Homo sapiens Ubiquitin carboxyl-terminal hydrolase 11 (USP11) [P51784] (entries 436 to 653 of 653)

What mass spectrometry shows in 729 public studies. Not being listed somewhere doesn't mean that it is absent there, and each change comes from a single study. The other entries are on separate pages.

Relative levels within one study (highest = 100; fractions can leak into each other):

• A375 cells 100, RPMI-7951 cells 89, SK-MEL-3 cells 66, G-361 cells 39, down to SH-4 cells 14
• KARPAS-45 cells 100, Kasumi-10 cells 97, Jurkat cells 87, BE-13 cells 86, down to 697 cells 18
• COR-L24 cells 100, TT cells 57, KYSE-270 cells 43, SU.86.86 cells 32
• embryonic stem cells 100, 2102Ep cells 48
• induced pluripotent stem cells 100, iPSC-derived endothelial cells 28, HUVEC 21
• Jurkat cells 100, HEK293T cells 29, SK-N-AS cells 27, CAL-33 cells 12
• HCT116 cells 100, U2OS cells 91, HEK293T cells 51, RPE1 cells 42
• Huh7 cells 100, HepG2 cells 97, SNU-182 cells 83, HuH-1 cells 76, down to HLE cells 35
• Jurkat cells 100, SK-MEL-2 cells 83, SK-MEL-147 cells 59, MCF7 cells 51, down to BLM cells 24
• MIA PaCa-2 cells 100, PANC-1 cells 43, SW1990 cells 37, Panc 10.05 cells 24, down to AsPC-1 cells 15
• Jurkat cells 100, HepG2 cells 65, U2OS cells 37, HEK293 cells 27, down to RKO cells 3
• Huh7 cells 100, HepG2 cells 96, SNU-182 cells 82, HuH-1 cells 77, down to HLE cells 35
• fractions of neural stem cells: cytosol 100, whole 84, nucleus 38

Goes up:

• CR-1-31-B (10 nM, 36 h) vs DMSO [human A375 melanoma cells]: 1.7x (n=4)
• adrenocortical tumour vs normal adrenal tissue [adrenal gland tissue from children]: 1.5x (n=32)
• 3D culture vs 2D culture [human C3A hepatocellular carcinoma cells]: 2.5x (n=3)
• INCB054329 vs vehicle in DSP-corrected organoids [human pluripotent stem cell-derived cardiac organoids (DM-matured) with corrected DSP gene]: 1.5x (n=4)
• cortical organoids (IDMA medium) vs undifferentiated iPSCs [10-week cortical organoids differentiated from human induced pluripotent stem cells vs human induced pluripotent stem cells (UCLiOO017-A-1 line)]: 2x (n=3)
• cysteine vs untreated [human cultured cells]: 2.5x (n=3)
• USP18 knockout vs wild type, both treated with IFN [human HAP1 cells]: 2.4x (n=3)
• IFNα2a vs untreated, in USP18 knockout [human HAP1 cells]: 2.4x (n=3)
• heat shock vs control [crude chromatin fraction of human HEK293 cells]: 5x (n=3)
• heat shock followed by recovery vs control [crude chromatin fraction of human HEK293 cells]: 3.9x (n=3)
• hypoxia (1% O2, 1 week) vs normoxia (21% O2) [human HEK293 wild-type cells]: 1.9x (n=3)
• MLN4924 (2 µM, 6 h) vs DMSO [human HEK293T cells]: 2.1x (n=3)
• MLN4924 (2 µM, 24 h) vs DMSO [human HEK293T cells]: 3.1x (n=3)
• chronic heat stress 39 °C for 1 day vs 37 °C, wild type [human HEK293T cells]: 1.9x (n=3)
• ATP5PD knockout vs wild type [human HEK293T cells]: 1.6x (n=3)
• AIFM1 knockout vs wild type [AIFM1 complex size-exclusion fractions (100-200 kDa) of lysates from human HEK293T cells]: 1.6x (n=4)
• MG132 vs DMSO in complete medium [human HEK293T cells]: 2.4x (n=4)
• MLN4924 vs DMSO in complete medium [human HEK293T cells]: 2.1x (n=4)
• MG132 vs DMSO in cysteine-free medium [human HEK293T cells]: 2.4x (n=4)
• MLN4924 vs DMSO in cysteine-free medium [human HEK293T cells]: 2.5x (n=4)
• MG132 (from 2 h after infection) vs no MG132, in vaccinia virus infection at 12 h [human HFFF-TERT fibroblasts]: 1.5x (n=3)
• day 7 vs day 0 of differentiation [human imBMEP-A immortalized bone marrow erythroid progenitor cells]: 2.3x (n=8)
• day 4 vs day 0 of neuronal differentiation [H9 human embryonic stem cells differentiating into induced neurons by NGN2 induction]: 1.3x (n=2)
• day 6 vs day 0 of neuronal differentiation [H9 human embryonic stem cells differentiating into induced neurons by NGN2 induction]: 1.5x (n=2)
• day 8 vs day 0 of neuronal differentiation [H9 human embryonic stem cells differentiating into induced neurons by NGN2 induction]: 1.6x (n=2)
• day 10 vs day 0 of neuronal differentiation [H9 human embryonic stem cells differentiating into induced neurons by NGN2 induction]: 1.8x (n=2)
• day 12 vs day 0 of neuronal differentiation [H9 human embryonic stem cells differentiating into induced neurons by NGN2 induction]: 1.8x (n=2)
• iPSC 201B7 vs parental dermal fibroblasts [human induced pluripotent stem cells 201B7 vs human dermal fibroblasts HDF1388 in culture]: 8.9x (n=3)
• chronic BRAF-inhibitor resistant vs parental, both DMSO-treated [human K029A melanoma cells]: 4.4x (n=3)
• day 15 of differentiation vs day 0, wild type [human LUHMES cells differentiated towards neurons in culture]: 2.4x (n=3)
• lung tumor vs normal tumor-adjacent tissue [lung tissue of non-small cell lung cancer patients]: 1.5x (n=25)
• large cell neuroendocrine carcinoma vs adenocarcinoma [early-stage non-small cell lung cancer tumours]: 1.7x (n=10)
• doxycycline-induced expanded PABPN1 (Ala16) vs vehicle [cytosolic fraction of human MB135 myoblasts with inducible PABPN1 Ala16]: 2.2x (n=3)
• doxycycline-induced expanded PABPN1 (Ala16) vs vehicle [soluble nuclear fraction of human MB135 myoblasts with inducible PABPN1 Ala16]: 2.1x (n=3)
• TGF-β1 (10 days) vs untreated [human MCF10A cells]: 1.6x (n=2)
• FGF2 (24 h) vs control [human MCF-7 breast cancer cells]: 2.3x (n=3)
• FGF4 (24 h) vs control [human MCF-7 breast cancer cells]: 2.7x (n=3)
• long-term estrogen-deprived (LTED) vs parental, both serum-starved and unstimulated [human MCF7 breast cancer cells]: 2.1x (n=3)
• long-term estrogen-deprived (LTED) cells in their own estrogen-free medium vs parental cells in normal medium [human MCF7 breast cancer cells]: 1.5x (n=3)
• long-term estrogen deprivation vs parental regular medium [human MCF7 breast cancer cells]: 1.7x (n=3)
• BMH-21 (18 h) vs untreated [human MDA-MB-231 breast cancer cells]: 1.5x (n=5)
• TR-57 (150 nM, 48 h) vs DMSO vehicle [human MDA-MB-231 triple-negative breast cancer cells]: 1.5x (n=11)
• M1 polarization (LPS + IFN-gamma) vs M2 polarization (IL-4 + IL-13) [in vitro polarized macrophages derived from blood monocytes of healthy donors]: quantified only in M1 macrophages (n=3)
• day 10 vs day 1 of differentiation, without IGF1 [primary human myotubes differentiated in culture from skeletal muscle myoblasts in serum-free medium]: 2.5x (n=4)
• JWJ-01-306 (5 days) vs DMSO [human pancreatic ductal adenocarcinoma cells]: 2.2x (n=3)
• sotorasib plus JWJ-01-306 vs sotorasib alone (5 days) [human pancreatic ductal adenocarcinoma cells]: 1.7x (n=3)
• 500 nM brequinar (7 days) vs DMSO [human PaTu-8902 pancreatic cancer cells]: 1.6x (n=3)
• 5 uM brequinar (7 days) vs DMSO [human PaTu-8902 pancreatic cancer cells]: 2.7x (n=3)
• 5 uM brequinar (24 h) vs DMSO [human PaTu-8988T pancreatic cancer cells]: 1.3x (n=3)
• PC3 prostate cancer cells vs benign RWPE-1 cells, both in MEM [human PC3 prostate cancer cells vs human RWPE-1 benign prostate epithelial cells]: 2x (n=3)
• 10 µM TBBPA vs DMSO (4 days) [in vitro differentiated human SGBS adipocytes]: 1.9x (n=4)
• 10 µM TCBPA vs DMSO (4 days) [in vitro differentiated human SGBS adipocytes]: 1.6x (n=4)
• 10 µM TCBPA vs DMSO (8 days) [in vitro differentiated human SGBS adipocytes]: 1.8x (n=4)
• Pladienolide B (1.5 nM, 48 h) vs untreated [human SW620 colorectal adenocarcinoma cells]: 1.3x (n=3)
• LPS + IFNγ (48 h) vs PBS control [PMA-differentiated human THP-1 macrophages]: 7.8x (n=4)
• 2% DMSO vs N2B27 medium without DMSO [human naive pluripotent stem cells differentiated in 2D culture toward trophectoderm]: 1.7x
• DON vs untreated [human U1 promonocytic cells latently infected with HIV-1]: 1.5x (n=3)
• DON plus prostratin vs untreated [human U1 promonocytic cells latently infected with HIV-1]: 1.3x (n=3)
• temozolomide for 3 days vs untreated [human U251 glioblastoma cells under continuous temozolomide treatment]: 1.9x (n=5)
• temozolomide for 6 days vs untreated [human U251 glioblastoma cells under continuous temozolomide treatment]: 2x (n=5)
• temozolomide for 10 days vs untreated [human U251 glioblastoma cells under continuous temozolomide treatment]: 1.6x (n=5)
• DON plus prostratin vs untreated [human U937 promonocytic cells]: 1.3x (n=3)

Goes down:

• 6 Gy irradiation (48 h) vs untreated, in PBRM1 knockout cells [human 1BR3-hTERT immortalized fibroblasts]: 1.5x (n=2)
• PR8 virus with NS1 F103/M106 infection vs mock [human A549 cells]: 2.4x (n=6)
• dexamethasone (1 µM, 48 h) vs untreated [human A549 lung adenocarcinoma cells]: 2.9x (n=4)
• SARS-CoV-2 infection (24 h) vs uninfected [human A549-ACE2 cells]: 1.5x (n=2)
• osteogenic induction for 14 days vs growth medium (day 0), mock control cells [human ASC/TERT1 adipose-derived mesenchymal stem cells carrying an empty vector]: 2x (n=3)
• osteogenic induction for 14 days vs growth medium (day 0), control shRNA cells [human ASC/TERT1 adipose-derived mesenchymal stem cells carrying a control shRNA vector]: 1.9x (n=3)
• EBV infection (4 days) vs uninfected [primary B cells isolated from human peripheral blood and cultured]: 1.7x (n=3)
• EBV infection (7 days) vs uninfected [primary B cells isolated from human peripheral blood and cultured]: 2.1x (n=3)
• EBV infection (14 days) vs uninfected [primary B cells isolated from human peripheral blood and cultured]: 2.2x (n=3)
• EBV infection (28 days) vs uninfected [primary B cells isolated from human peripheral blood and cultured]: 1.9x (n=3)
• tazemetostat vs DMSO, wild-type HIV-1 infection [human CD4+ T cells infected in vitro with wild-type HIV-1]: 1.7x (n=6)
• 96 h after BCR stimulation vs before stimulation [primary chronic lymphocytic leukemia B cells from peripheral blood of patients, cultured ex vivo]: 1.6x (n=6)
• STM METTL3 inhibitor vs DMSO [cultured human cells]: 1.3x (n=4)
• rosiglitazone vs solvent control [adipocytes differentiated in culture from stromal vascular fraction cells of human subcutaneous adipose tissue]: 1.6x (n=7)
• embryoid body differentiation vs undifferentiated stem cells [embryoid bodies differentiated from human HS980 embryonic stem cells vs human HS980 embryonic stem cells]: 1.8x (n=3)
• 20 µM berberine vs DMSO control [human HCT116 colon cancer cells]: 2.1x (n=3, technical repeats)
• BI03058451 (1 µM, 24 h) vs DMSO [human HEK293 cells]: 1.4x (n=3)
• cycloheximide (100 µg/ml, 24 h) vs DMSO [human HEK293 cells]: 1.4x (n=3)
• CC-885 (1 µM, 24 h) vs DMSO [human HEK293 cells]: 1.4x (n=3)
• simvastatin (25 µM, 48 h) vs vehicle control [human HepG2 cells]: quantified only in control (n=3, technical repeats)
• vaccinia virus 18 h vs 18 h mock [human HFFF-TERT fibroblasts]: 1.4x (n=3)
• MVA infection (12 h) vs mock-infected [human HFFF-TERT telomerase-immortalised foreskin fibroblasts]: 1.4x (n=2)
• MVA infection (18 h) vs mock-infected [human HFFF-TERT telomerase-immortalised foreskin fibroblasts]: 1.6x (n=2)
• MVA infection with cytosine arabinoside (18 h) vs mock-infected [human HFFF-TERT telomerase-immortalised foreskin fibroblasts]: 1.6x (n=2)
• venetoclax-azacitidine resistant subline vs parental [human HL-60 acute myeloid leukemia cells]: 1.7x (n=4)
• narciclasine (24 h) vs DMSO [human HMC3 microglial cells]: 2.4x (n=3)
• Torin2 (24 h) vs DMSO [human HMC3 microglial cells]: 2x (n=3)
• ionizing radiation-induced senescence vs proliferating cells [human hTERT RPE-1 retinal pigment epithelial cells]: 1.6x (n=4)
• Inflachromene (5 days) vs untreated [proliferative early-passage human IMR90 lung fibroblasts]: 1.6x (n=3)
• induced hepatocytes vs iPSCs, both control [induced hepatocytes differentiated from human iPSCs in culture vs human induced pluripotent stem cells]: 2x (n=5)
• day 60 vs day 5 of maturation, wild type [human iPSC-derived cardiomyocytes]: 4.1x (n=3)
• day 60 vs day 5 of maturation, cTnC D65A mutant [human iPSC-derived cardiomyocytes]: 2.7x (n=3)
• iPSC-derived endothelial cells (day 21) vs undifferentiated iPSCs [human iPSC-derived endothelial cells vs human induced pluripotent stem cells]: 2.8x (n=3)
• day 17 of differentiation vs day 0 [human induced pluripotent stem cells differentiated into keratinocytes in culture]: 3.4x (n=5)
• passage 0 vs day 17 of differentiation [human induced pluripotent stem cells differentiated into keratinocytes in culture]: 1.5x (n=5)
• day 28 of neuronal differentiation vs undifferentiated iPSCs [human KOLF2.1J iPSCs differentiated into neurons in culture]: 1.5x (n=5)
• day 5 vs day 3 of doxycycline-induced NGN3 differentiation [human NGN3-inducible iPSC-derived neurons (NGN3m line) differentiated in culture]: 1.6x (n=3)
• day 4 of differentiation vs day 0 iPSCs [human Ff-I01 iPSCs differentiated into hepatocyte-like cells in 2D culture]: 1.7x (n=2)
• day 7 of differentiation vs day 0 iPSCs [human Ff-I01 iPSCs differentiated into hepatocyte-like cells in 2D culture]: 2.3x (n=3)
• day 9 of differentiation vs day 0 iPSCs [human Ff-I01 iPSCs differentiated into hepatocyte-like cells in 2D culture]: 2.3x (n=3)
• day 11 of differentiation vs day 0 iPSCs [human Ff-I01 iPSCs differentiated into hepatocyte-like cells in 2D culture]: 2.9x (n=3); this study has 3 more such comparisons
• heat shock (0 h recovery) vs mock shock [NP-40-soluble proteins of human K562 cells]: 1.9x (n=3)
• heat shock (1 h recovery) vs mock shock [NP-40-soluble proteins of human K562 cells]: 1.6x (n=3)
• heat shock (2 h recovery) vs mock shock [NP-40-soluble proteins of human K562 cells]: 2x (n=3)
• heat shock (3 h recovery) vs mock shock [NP-40-soluble proteins of human K562 cells]: 2x (n=3)
• differentiation day 1 (24 h) vs proliferating myoblasts (day -1) [immortalized human KM155C25 skeletal muscle satellite cells]: 1.3x (n=3)
• tamoxifen-resistant (TAMR) vs parental, both serum-starved and unstimulated [human MCF7 breast cancer cells]: 1.7x (n=3)
• tamoxifen-resistant (TAMR) cells with 4-hydroxytamoxifen vs parental cells in normal medium [human MCF7 breast cancer cells]: 1.5x (n=3)
• palbociclib (7 days) vs DMSO, in serum-containing medium [human MDA-MB-231 breast cancer cells]: 1.3x (n=2)
• palbociclib (7 days) vs DMSO, serum-free medium for the last 24 h [human MDA-MB-231 breast cancer cells]: 1.3x (n=3)
• palbociclib (7 days) vs DMSO [serum-free culture medium of human MDA-MB-231 breast cancer cells]: 1.5x (n=3)
• wild-type FLI1 overexpression vs empty vector [human MEG-01 megakaryoblastic cells]: 1.7x (n=4)
• doxycycline-induced EWSR1-FLI1 knockdown vs untreated [human MHH-ES-1 Ewing sarcoma cells with doxycycline-inducible EWSR1-FLI1 shRNA]: 1.7x (n=3)
• 100 nM crenolanib vs DMSO control [extracellular vesicles secreted by human MOLM-14 acute myeloid leukemia cells]: 1.7x (n=3)
• 10 nM crenolanib plus 50 nM HPI-1 vs DMSO control [extracellular vesicles secreted by human MOLM-14 acute myeloid leukemia cells]: 1.8x (n=3)
• IGF1 supplementation vs none, day 9 of differentiation [primary human myotubes differentiated in culture from skeletal muscle myoblasts in serum-free medium]: 1.6x (n=4)
• DNMT3L knockout vs wild type [chromatin-enriched fraction of human H9 naive pluripotent stem cells]: 1.7x (n=3)
• day 59 duct-like organoids vs day 13 pancreatic progenitors [pancreatic cells differentiated in vitro from human embryonic stem cell line HUES8]: 2.2x (n=3)
• long-term zinc treatment vs untreated [human PC-3 prostate cancer cells]: 9.4x (n=3)
• palbociclib alone (enlarged) vs palbociclib plus Torin1 for 6 days [human RPE1 cells arrested in G1 with palbociclib]: 1.5x (n=3)
• retinoic acid in 10% FBS for 6 days vs undifferentiated [human SH-SY5Y neuroblastoma cells]: 1.6x (n=3)
• differentiation for 10 days vs undifferentiated, wild type [human SH-SY5Y neuroblastoma cells]: 1.9x (n=3)
• chronic vs acute stimulation at day 6 [in vitro stimulated primary human T cells]: 1.9x (n=3)
• MVA infection (12 h) vs mock-infected (12 h) [PMA-differentiated human THP-1 macrophages]: 1.5x (n=2)
• MVA infection with cytosine arabinoside (12 h) vs mock-infected (12 h) [PMA-differentiated human THP-1 macrophages]: 1.5x (n=2)
• PMA-differentiated M0 macrophages vs undifferentiated THP-1 monocytes [PMA-differentiated human THP-1 macrophages vs human THP-1 cells]: 1.9x (n=3)
• laminar shear stress vs static [human umbilical vein endothelial cells (HUVEC) cultured under flow or static conditions]: 4.2x (n=4)
• etoposide-resistant WERI-ETOR vs parental WERI-RB1 [human WERI-RB1 retinoblastoma cells]: 1.9x (n=5)

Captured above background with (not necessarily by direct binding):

• GFP-USP11(C318S) pull-down vs GFP alone [anti-GFP pull-downs from human 293 cells]: quantified only in USP11 C318S (n=3)
• FLAG-SPSB1 pull-down vs empty vector pull-down [anti-FLAG pull-downs from human 293FT cells]: quantified only in SPSB1 bait (n=4)
• FLAG-RSK3 pull-down vs empty FLAG vector pull-down [anti-FLAG pull-downs from human 293GP cells]: quantified only in FLAG-RSK3 (n=3)
• FLAG-PLIN5 pull-down vs FLAG-β-Gal pull-down [anti-FLAG pull-downs from human AC16 cardiomyocytes]: 52x (n=3)
• FLAG-PLIN5(Δ461-463) pull-down vs FLAG-β-Gal pull-down [anti-FLAG pull-downs from human AC16 cardiomyocytes]: 22x (n=3)
• HA-Ub-PA probe pull-down vs no-probe control [anti-HA pull-downs of lysate from human BT549 breast cancer cells]: 3.7x (n=2)
• RAF1-TurboID vs GFP-TurboID, both amino acid starved for 30 min [streptavidin pull-downs of biotinylated proteins from human cells with doxycycline-inducible TurboID fusions]: 3.7x (n=3)
• RAF1 K375M-TurboID vs GFP-TurboID, both in full medium [streptavidin pull-downs of biotinylated proteins from human cells with doxycycline-inducible TurboID fusions]: 3.7x (n=3)
• RAF1 K375M-TurboID vs GFP-TurboID, both amino acid starved for 30 min [streptavidin pull-downs of biotinylated proteins from human cells with doxycycline-inducible TurboID fusions]: 5.8x (n=3)
• RAF1 catalytic domain-TurboID vs GFP-TurboID, both in full medium [streptavidin pull-downs of biotinylated proteins from human cells with doxycycline-inducible TurboID fusions]: 4.9x (n=3); this study has 2 more such comparisons
• APEX2-ILK induced vs not induced [streptavidin pull-downs of BN2-labeled proteins from human cells with doxycycline-inducible APEX2-ILK]: 5.4x (n=3)
• P44L HA-N-MYC pull-down vs control pull-down [anti-HA pull-downs from human HEK293 cells]: quantified only in P44L N-MYC (n=2)
• INTS13 C-terminal deletion pull-down vs GFP control, normal growth [tandem affinity purifications from human HEK Flp-In cells]: quantified only in INTS13 normal (n=4)
• Flag-ZUP1 wild type pull-down vs empty vector pull-down [anti-Flag pull-downs from human HEK293 cells]: quantified only in ZUP1 WT (n=4)
• Flag-ZUP1 CA mutant pull-down vs empty vector pull-down [anti-Flag pull-downs from human HEK293 cells]: quantified only in ZUP1 CA (n=4)
• K57A-Rlig1 pull-down vs bead control, unstressed cells [pull-downs with recombinant K57A-Rlig1 from lysates of human HEK293 Rlig1-knockout cells vs pull-downs with beads alone from lysates of human HEK293 Rlig1-knockout cells]: 15x (n=3)
• K57A-Rlig1 pull-down vs bead control, menadione-treated cells [pull-downs with recombinant K57A-Rlig1 from lysates of human HEK293 Rlig1-knockout cells vs pull-downs with beads alone from lysates of human HEK293 Rlig1-knockout cells]: 5.3x (n=3)
• CPOX-HA pull-down vs mock [anti-HA pull-downs from human HEK293 cells]: quantified only in CPOX-HA (n=4)
• 1 uM Rabazi probe vs 1 uM rabeprazole without azide [probe-labelling pull-downs from human HEK293 MSR cells]: 2.3x (n=3)
• 10 uM Rabazi probe vs 10 uM rabeprazole without azide [probe-labelling pull-downs from human HEK293 MSR cells]: 5.5x (n=3)
• TwinStrep-AMPK alpha1 pull-down vs vector control pull-down [Strep affinity pull-downs from human HEK293T cells]: quantified only in AMPK alpha1 bait (n=3)
• Strep-tagged ubiquitin pull-down vs empty beads [Strep-Tactin pull-downs from human HEK293T whole cell extract]: quantified only in Ub wild type (n=3)
• ZBTB7A-GFP pull-down vs GFP alone [anti-GFP chromatin pull-downs from human HEK293T cells with doxycycline-induced GFP-tagged protein]: quantified only in ZBTB7A-GFP (n=2)
• GFP-TRIB3 pull-down vs GFP alone [anti-GFP pull-downs from human HEK293T cells transiently expressing GFP-fusion proteins]: quantified only in TRIB3 WT (n=3)
• GFP-TRIB3 C-terminal deletion pull-down vs GFP alone [anti-GFP pull-downs from human HEK293T cells transiently expressing GFP-fusion proteins]: quantified only in TRIB3 dC (n=3)
• GFP-TRIB2 pull-down vs GFP alone [anti-GFP pull-downs from human HEK293T cells transiently expressing GFP-fusion proteins]: 28x (n=3)
• 3xFLAG-DIDO1 ΔN pull-down vs empty vector [anti-FLAG pull-downs from human HEK293T cells transiently transfected with 3xFLAG constructs]: quantified only in DIDO1 ΔN (n=3)
• 3xFLAG-DIDO3 ΔN pull-down vs empty vector [anti-FLAG pull-downs from human HEK293T cells transiently transfected with 3xFLAG constructs]: quantified only in DIDO3 ΔN (n=3)
• 3xFLAG-SidL-H571A pull-down vs 3xFLAG-GFP pull-down [anti-FLAG pull-downs from human HEK293T cells transfected with 3xFLAG-tagged constructs]: quantified only in SidL-H571A bait (n=3)
• HBc-HA pull-down vs empty vector control pull-down [anti-HA pull-downs from human HepG2-NTCP cells transfected with empty vector or HA-tagged hepatitis B virus core protein]: quantified only in HBc-HA (n=3)
• POU5F1B-HA pull-down vs GFP control [anti-HA pull-downs from human HT29 colorectal cancer cells with doxycycline-induced transgene]: quantified only in HT29 POU5F1B (n=3)
• StcE E447D pull-down vs unenriched lysate [StcE E447D mucin pull-downs from human K562 leukemia cell lysate vs human K562 leukemia cell lysate]: 7.7x (n=3)
• TRIM24 pull-down vs IgG [RIME pull-downs from human MCF-7 cells]: 2.5x (n=4)
• Flag-UBL3 pull-down vs Flag empty vector [anti-FLAG pull-downs from human MDA-MB-231 cells]: quantified only in Flag-UBL3 (n=3)
• HA-NUDCD3 wild-type pull-down vs empty vector [anti-HA pull-downs from human MOLT4 cells transduced with empty vector or HA-tagged NUDCD3]: quantified only in WT NUDCD3 (n=3)
• anti-USP15 IP vs IgG IP, both after mitomycin C [immunoprecipitates from human MV4-11 acute myeloid leukemia cells]: 33x (n=3)
• BirA*-KRasG12V pull-down vs BirA* alone, cells on plastic dishes [streptavidin pull-downs from a human pancreatic cell line (KP4, Suit-2 or h6c7) expressing BirA* constructs]: 3x (n=3)
• TurboID-TRIM52 pull-down vs TurboID-EGFP pull-down, both with epoxomicin [streptavidin pull-downs of biotinylated proteins from human RKO cells expressing TurboID-TRIM52 vs streptavidin pull-downs of biotinylated proteins from human RKO cells expressing TurboID-EGFP]: 6.5x (n=3)
• ubiquitin bait vs empty beads [affinity enrichments from human SH-SY5Y cell extracts]: 450x (n=3)
• APEX2-CCNF biotinylation with biotin-phenol vs without biotin-phenol [streptavidin pull-downs from human SH-SY5Y cells stably expressing myc-APEX2-CCNF]: quantified only in with biotin-phenol (n=3)
• HA-FLAG-CCNF pull-down vs HA-FLAG-TBC1D7 pull-down [anti-HA pull-downs from human SH-SY5Y cells stably expressing HA-FLAG-tagged proteins]: 28x (n=3)
• HA-Ub-PA probe pull-down vs no-probe control [anti-HA pull-downs from human SH-SY5Y neuroblastoma cell lysates]: quantified only in probe, DMSO (n=2)
• RNF4-TULIP2 pull-down vs RNF4-TULIP2-ΔGG pull-down [Ni-NTA pull-downs of RNF4-TULIP2 constructs from human U2OS cells]: quantified only in RNF4-TULIP2 (n=2)
• TurboID-Δ133p53α pull-down vs TurboID alone [streptavidin pull-downs from human U2OS Flp-In T-REx cells expressing TurboID fusions, induced with tetracycline for 24 h]: 2.3x (n=3)

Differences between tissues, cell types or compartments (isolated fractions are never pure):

• nucleus vs cytosol, resting cells [Homo sapiens CD4+ T cells]: 2.5x lower (n=3)
• membrane/organelle fraction vs cytosol, resting cells [Homo sapiens CD4+ T cells]: 1.8x lower (n=3)
• FOXJ1-positive vs FOXJ1-negative epithelium [laser-microdissected epithelial cells from human fallopian tube lesions and high-grade serous carcinoma]: 1.7x higher (n=25)
• fibroblasts vs iPSCs [Homo sapiens]: 2.1x lower (n=3)
• foreskin fibroblasts vs H9 embryonic stem cells [Homo sapiens]: 1.4x lower (n=3)
• foreskin fibroblasts vs HS980 embryonic stem cells [Homo sapiens]: 2.2x lower (n=3)
• HCT116 vs HCT15 cells, both with BSA vehicle [Homo sapiens]: 4.3x higher (n=6)
• nuclear fraction vs cytoplasmic fraction [Homo sapiens HEK293F cells]: 1.5x higher (n=4)
• microsomes vs cell lysate [human HEK293T cells expressing cleavable epitope-tagged REEP5]: 1.4x lower (n=3)
• microsomes vs cell lysate [human HEK293T cells expressing cleavable epitope-tagged SEC61b]: 1.6x lower (n=3)
• HepG2 cells vs PH5CH hepatocytes [Homo sapiens]: 1.8x higher (n=3)
• HT-29 cells vs iPSCs [Homo sapiens]: 3.1x lower (n=3)
• HUVECs vs iPSCs [Homo sapiens]: 4.3x lower (n=3)
• nucleus vs whole cell input [human neural stem cells]: 2x lower (n=4)
• nucleus vs cytosol [human neural stem cells]: 2.5x lower (n=4)
• islets vs exocrine tissue, non-pregnant [Homo sapiens]: 2.1x higher (n=6)
• RKO cells vs iPSCs [Homo sapiens]: 3.9x lower (n=3)

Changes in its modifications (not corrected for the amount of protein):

• K775 acetylation (P51784): HDAC3 knockout with catalytically inactive HDAC3 vs wild type [human HAP1 cells]: 1.6x higher (n=3)
• K840 ubiquitylation (GlyGly on lysine) (P51784): atrial fibrillation vs sinus rhythm [left atrial appendage tissue of patients undergoing cardiac valve surgery]: 1.5x higher (n=3)
• S452 phosphorylation (P51784): glucagon vs vehicle [human hepatocellular carcinoma cells, phosphopeptide-enriched]: quantified only in glucagon (n=4)
• S452 phosphorylation (P51784): 10% serum (10 min) vs untreated [human ML-1 cells]: 2.7x higher (n=4)
• S648 phosphorylation (P51784): cisplatin for 24 h vs untreated, V5 control cells [human OVCAR5 ovarian cancer cells]: 2.9x higher (n=4)
• S648 phosphorylation (P51784): cisplatin for 24 h vs untreated, V5-CT45 cells [human OVCAR5 ovarian cancer cells]: 2.9x higher (n=4)
• S648 phosphorylation (P51784): 2 µM rosiglitazone vs solvent control [differentiated human SGBS adipocytes at day 12]: 6.8x higher (n=4)
• S648 phosphorylation (P51784): differentiated adipocytes (solvent) vs preadipocytes [differentiated human SGBS adipocytes at day 12 vs human SGBS preadipocytes]: 4.5x lower (n=4)
• S648 phosphorylation (P51784): 1 day vs 0 min of differentiation [human pluripotent stem cells differentiating into cerebral organoids]: 1.4x higher (n=4)
• S648 phosphorylation (P51784): 4 days vs 0 min of differentiation [human pluripotent stem cells differentiating into cerebral organoids]: 2.2x higher (n=4)
• S733 phosphorylation (P51784): additional 10% serum (10 min) vs untreated [human SU-DHL-4 cells]: 7.3x higher (n=4)
• S952 phosphorylation (P51784): 10% serum (10 min) vs untreated [human DLD-1 cells]: 1.9x lower (n=4)
• S952 phosphorylation (P51784): 10% serum (10 min) vs untreated [human ML-1 cells]: 4.4x lower (n=4)
• S952 phosphorylation (P51784): additional 10% serum (10 min) vs untreated [human SU-DHL-4 cells]: 4.5x higher (n=4)